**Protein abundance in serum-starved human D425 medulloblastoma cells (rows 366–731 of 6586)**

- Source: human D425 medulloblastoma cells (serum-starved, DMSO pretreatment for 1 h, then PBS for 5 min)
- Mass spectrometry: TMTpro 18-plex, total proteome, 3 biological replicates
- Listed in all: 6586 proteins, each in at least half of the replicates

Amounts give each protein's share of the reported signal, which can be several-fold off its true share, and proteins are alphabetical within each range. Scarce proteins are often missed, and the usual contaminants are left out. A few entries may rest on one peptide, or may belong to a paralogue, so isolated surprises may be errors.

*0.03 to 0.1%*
- ABCE1
- ABCF2
- ACAA2
- ACIN1
- ACTA1
- ACTR3
- ADH5
- AFG3L2
- AHSA1
- AIFM1
- AIMP1
- AKAP9
- AKR1A1
- AKR1B1
- APEX1
- APRT
- ARFIP1
- ARID1A
- ASNS
- ATP1B3
- ATP2A2
- ATP2B1
- ATP5F1E
- ATP5IF1
- ATP5PB
- ATP5PF
- ATP5PO
- ATXN2L
- BASP1
- BCAT1
- BOP1
- BTF3
- BZW2
- C1QBP
- CACYBP
- CAP1
- CAPZA1
- CAPZB
- CBR1
- CCAR1
- CCAR2
- CCDC124
- CCT4
- CDV3
- CHCHD3
- CKAP5
- CNN3
- COPB1
- CORO1C
- COX6B1
- CPSF1
- CS
- CSE1L
- CTTN
- DBN1
- DCTN1
- DDOST
- DDX10
- DDX17
- DDX18
- DDX19A
- DDX23
- DENR
- DHX15
- DHX8
- DIS3
- DKC1
- DNAJB1
- DNAJC7
- DNAJC8
- DNMT1
- DOCK9
- DPYSL2
- DST
- DYNC1I2
- EBNA1BP2
- EFTUD2
- EIF2A
- EIF2S2
- EIF2S3
- EIF3D
- EIF3G
- EIF3I
- EIF3J
- EIF4A3
- EIF5A
- ELAVL1
- FARSB
- FBL
- FTSJ3
- FXR1
- G3BP1
- GEMIN5
- GLG1
- GSN
- GSPT1
- GSS
- GTF2I
- H1-10
- H1-2
- HADH
- HARS1
- HCFC1
- HDGF
- HK1
- HMGA2
- HMGN1
- HMGN5
- HNRNPA3
- HNRNPUL2
- HSD17B4
- HTATSF1
- IDE
- IGF2BP3
- ILF2
- IPO5
- IQGAP1
- KIF21A
- KPNA2
- KPNB1
- KRI1
- LGMN
- LIMA1
- LMNA
- LRRC59
- LTA4H
- LUC7L2
- LUC7L3
- MACROH2A1
- MAD2L1
- MAGEB2
- MAGED2
- MARCKSL1
- MARS1
- MAT2A
- MIA3
- MKI67
- MTA2
- MTHFD2
- MTREX
- MYH10
- NAA15
- NAP1L1
- NASP
- NAT10
- NDUFS1
- NOMO1
- NOP2
- NSF
- NSFL1C
- NUP93
- NUP98
- PABPC4
- PALS2
- PAPSS1
- PCNP
- PDCD11
- PDCD6IP
- PDIA6
- PDS5A
- PEBP1
- PES1
- PFAS
- PFKM
- PFN1
- PGD
- PGM2
- PNN
- POLR2A
- PPA1
- PPID
- PPIF
- PPP2CA
- PQBP1
- PRDX3
- PRDX4
- PRKCSH
- PRMT1
- PRMT5
- PRPF40A
- PRPF6
- PRRC2A
- PSIP1
- PSMA1
- PSMA2
- PSMA3
- PSMA4
- PSMC2
- PSMC3
- PSMC5
- PSMD1
- PSMD11
- PSMD12
- PSMD13
- PSMD14
- PSMD6
- PSMD7
- PSPC1
- PTGES2
- PTPN13
- RAB10
- RAB11B
- RAB7A
- RAD23B
- RALY
- RANBP1
- RBBP7
- RBM10
- RBM12
- RBM25
- RBM26
- RBM3
- RCC1
- RFC1
- RHOA
- RNF40
- RNH1
- RPL11
- RPL14
- RPL15
- RPL17
- RPL27A
- RPL30
- RPL31
- RPL34
- RPL35
- RPL35A
- RPL36A
- RPL9
- RPS15A
- RPS25
- RPS26
- RPS27
- RPS7
- RPSA
- RRP12
- RRP9
- RTCB
- RTN4
- RTRAF
- RUVBL1
- S100A13
- SAFB2
- SART3
- SEPTIN11
- SEPTIN7
- SEPTIN9
- SFXN1
- SLC3A2
- SLTM
- SMARCA4
- SMARCC2
- SMC4
- SMS
- SNRNP70
- SNRPA
- SNRPB
- SNRPD2
- SNW1
- SNX2
- SOD1
- SON
- SPTBN2
- SRRT
- SSRP1
- STRAP
- SUB1
- TARS1
- THRAP3
- TIMM44
- TMA7
- TMED2
- TMPO
- TOP2B
- TXNDC5
- U2SURP
- UBAP2L
- UBE2L3
- UGDH
- UGP2
- UPF1
- UQCRC2
- USP5
- VBP1
- WDR3
- YWHAG
- YWHAQ

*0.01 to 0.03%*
- ALYREF
- ANXA11
- AP1B1
- AP3B1
- ARL6IP5
- ATP6V1A
- BAG6
- BAZ1B
- BLMH
- CDC5L
- COLGALT1
- COPG1
- COX5B
- COX6C
- CROCC
- DBNL
- DCTN2
- DDX42
- DHX30
- DIDO1
- DPP3
- EIF3F
- ENAH
- ERLIN2
- FAM50A
- GFM1
- GIGYF2
- GOT1
- GTF3C1
- GTPBP4
- HADHB
- HDAC2
- HNRNPUL1
- IK
- KIAA1217
- LAMB1
- LETM1
- MAPRE1
- MDC1
- MRPS22
- MSH6
- MYBBP1A
- MYEF2
- NAP1L4
- NDUFS2
- NOP56
- NOP58
- NUDT21
- PDHA1
- PFDN4
- PFDN6
- PGM3
- PLIN3
- PSMB7
- PSMC4
- PTPN11
- RAN
- RBM8A
- SARS1
- SBDS
- SCARB2
- SEC31A
- SLC12A2
- SPAG9
- SRSF7
- SUSD2
- TAF15
- TCEA1
- TFAM
- THOP1
- TMEM97
- TPP2
- UAP1
- UBR4
- UGGT1
- UQCRB
- USO1
- VPS35
- YWHAB